**CRLF1, Cytokine receptor-like factor 1, Homo sapiens**

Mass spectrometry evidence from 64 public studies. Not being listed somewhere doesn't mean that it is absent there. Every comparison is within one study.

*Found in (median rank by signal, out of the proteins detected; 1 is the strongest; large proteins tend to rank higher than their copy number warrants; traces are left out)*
- C3A cells — #220 of 3400 (1 study)
- aortic valve — #740 of 3800 (1 study)
- NP/inner annulus fibrosus — #580 of 990 (1 study)
- nucleus pulposus — #580 of 830 (1 study)
- COR-L24 cells — #2400 of 8500 (1 study)
- soleus muscle — #2100 of 5800 (1 study)
- NCI-H660 cells — #2800 of 9500 (1 study)
- cultured adipocytes — #2300 of 6000 (1 study)
- occipital artery — #2000 of 4200 (1 study)
- temporal artery — #2000 of 4200 (1 study)
- myoblasts (Homo sapiens with Zika virus) — #1800 of 3300 (1 study)
- myoblasts — #1900 of 3400 (1 study)
- prostate cancer cells — #3200 of 9600 (1 study)
- aortic smooth muscle cells — #2400 of 5300 (1 study)
- articular chondrocytes — #2900 of 7200 (1 study)
- lung — #3200 of 8800 (1 study)
- sonicate fluid — #1900 of 2700 (1 study)
- myotubes — #2600 of 4800 (1 study)
- brown adipocytes — #2100 of 3100 (1 study)
- VL-17A cells — #3300 of 6100 (1 study)
- liver spheroids — #3400 of 5900 (1 study)
- carotid atherosclerotic plaque — #3000 of 4400 (1 study)
- synovial membrane — #3700 of 7000 (1 study)
- mesenchymal stem cells — #3800 of 6800 (1 study)
- HepG2 cells — #4200 of 7800 (12 studies, middle half 3700 to 5100)
- midbrain organoids — #4100 of 6300 (1 study)
- HAP1 cells — #4700 of 7100 (1 study)
- iPSC-derived cardiomyocytes — #6000 of 11000 (1 study)
- KYSE-270 cells — #5200 of 8300 (1 study)
- HCT116 cells — #5100 of 7400 (1 study)
- iPSC-derived dopaminergic neurons — #5700 of 8800 (1 study)

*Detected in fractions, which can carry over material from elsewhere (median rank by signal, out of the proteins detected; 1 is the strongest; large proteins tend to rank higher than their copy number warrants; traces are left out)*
- 1411H cells, culture medium — #190 of 990 (1 study)
- adipose-derived mesenchymal stromal cells, culture medium — #240 of 880 (3 studies, 220 to 410)
- engineered vascular tissue, ECM-enriched extract (guanidine) — #950 of 7800 (1 study)
- ASC52telo cells, extracellular vesicles — #950 of 3700 (1 study)
- engineered vascular tissue, soluble extract — #1600 of 8100 (1 study)

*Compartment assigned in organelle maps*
- plasma membrane — SGBS preadipocytes

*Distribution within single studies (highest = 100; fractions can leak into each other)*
- bone cancer cell lines 100, pleura cancer cell lines 19, autonomic ganglia cancer cell lines 13, biliary tract cancer cell lines 11
- HCC1569 cells 100, HCC1187 cells 64, MCF7 cells 47, LCC2 cells 39, down to SK-BR-3 cells 26
- MDA-MB-157 cells 100, MCF7 cells 36, T47D cells 35, SUM149PT cells 31, down to HCC1419 cells 25
- SUM185PE cells 100, HCC2157 cells 41, HCC1937 cells 39, MDA-MB-468 cells 38, down to MDA-MB-231 cells 27
- COR-L24 cells 100, KYSE-270 cells 16
- fractions of HEK293T cells: REEP5-positive ER membrane vesicles 100, microsomes 14, whole 5

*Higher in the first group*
- doxycycline-induced EWSR1-FLI1 knockdown vs untreated, in human A673 Ewing sarcoma cells with doxycycline-inducible EWSR1-FLI1 shRNA: 1.8x (n=3)
- osteogenic induction for 14 days vs growth medium (day 0), control shRNA cells, in human ASC/TERT1 adipose-derived mesenchymal stem cells carrying a control shRNA vector: quantified only in shCtrl day 14 (n=3)
- adipogenic differentiation (14 days) vs undifferentiated, in human bone marrow-derived mesenchymal stromal cells expanded in culture: 6x (n=5)
- 5 µM FRB44 vs untreated, in patient-derived GNS166 glioma stem cells cultured as adherent neural stem cell cultures: quantified only in FRB44 (n=4)
- 5 µM FRB56 vs untreated, in patient-derived GNS166 glioma stem cells cultured as adherent neural stem cell cultures: quantified only in FRB56 (n=4)
- PNPLA3-I148M vs wild-type PNPLA3, in human Hep3B hepatoma cells with endogenous PNPLA3 (HiBiT-tagged): 1.5x (n=8)
- PNPLA3-I148M vs wild-type PNPLA3, both treated with oleic acid for 16 h, in human Hep3B hepatoma cells with endogenous PNPLA3 (HiBiT-tagged): 1.3x (n=8)
- LYN knockout vs wild type, in secreted proteins in serum-free conditioned medium of human HS-5 bone marrow stromal cells: quantified only in LYN KO (n=3)
- day 2 vs day 0 of adipogenic induction, no inhibitor, in human mesenchymal stem cells during induced adipogenic differentiation: 4.2x (n=3)
- TGFb1 (20 ng/ml, 5 h) vs untreated, both with control siRNA, in conditioned medium of immortalized Duchenne muscular dystrophy human myotubes: 9.6x (n=3)
- day 3 vs day 0 of neuronal induction, 2D culture, in human ReNcell neural stem cells differentiated into neurons: 2x (n=2)
- day 8 vs day 0 of neuronal induction, 2D culture, in human ReNcell neural stem cells differentiated into neurons: 4.1x (n=2)
- day 18 vs day 0 of neuronal induction, 2D culture, in human ReNcell neural stem cells differentiated into neurons: 21x (n=2)
- day 3 vs day 0 of neuronal induction, 3D culture, in human ReNcell neural stem cells differentiated into neurons: 3.3x (n=2); this study has 2 more such comparisons
- FT671 vs DMSO, undifferentiated, in human SH-SY5Y neuroblastoma cells: quantified only in Undiff FT671 (n=3)
- differentiation for 10 days vs undifferentiated, wild type, in human SH-SY5Y neuroblastoma cells: quantified only in WT differentiated 10 (n=3)

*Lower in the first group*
- HSL siRNA knockdown vs control GFP siRNA, in conditioned medium of human adipocytes differentiated in culture from adipose-derived stem cells: 2.3x (n=8)
- auxin-induced UPF1 depletion (15 h) vs DMSO, in human HCT116 cells with auxin-inducible degron-tagged UPF1: 1.6x (n=5)
- auxin-induced UPF1 depletion (18 h) vs DMSO, in human HCT116 cells with auxin-inducible degron-tagged UPF1: 1.6x (n=5)
- auxin-induced UPF1 depletion (24 h) vs DMSO, in human HCT116 cells with auxin-inducible degron-tagged UPF1: 3.3x (n=4)
- iPSC 201B7 vs parental dermal fibroblasts, in human induced pluripotent stem cells 201B7 vs human dermal fibroblasts HDF1388 in culture: 1.9x (n=3)
- squamous cell carcinoma vs adenocarcinoma, in early-stage non-small cell lung cancer tumours: 1.5x (n=32)
- large cell carcinoma vs adenocarcinoma, in early-stage non-small cell lung cancer tumours: 1.5x (n=22)
- IGF1 supplementation vs none, day 3 of differentiation, in primary human myotubes differentiated in culture from skeletal muscle myoblasts in serum-free medium: 2.2x (n=4)
- day 10 vs day 1 of differentiation, without IGF1, in primary human myotubes differentiated in culture from skeletal muscle myoblasts in serum-free medium: 6.1x (n=4)
- day 10 vs day 1 of differentiation, with IGF1, in primary human myotubes differentiated in culture from skeletal muscle myoblasts in serum-free medium: quantified only in +IGF1 day 1 (n=4)
- BCL2 inhibitor (72 h) vs DMSO, in human high-grade serous ovarian cancer cells: 2x (n=3)

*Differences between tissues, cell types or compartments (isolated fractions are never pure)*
- dermal stromal cell secretome vs adipose stromal cell secretome, in Homo sapiens culture medium: 12x lower (n=3)
- HepG2 cells vs PH5CH hepatocytes, in Homo sapiens: quantified only in HepG2 (n=3)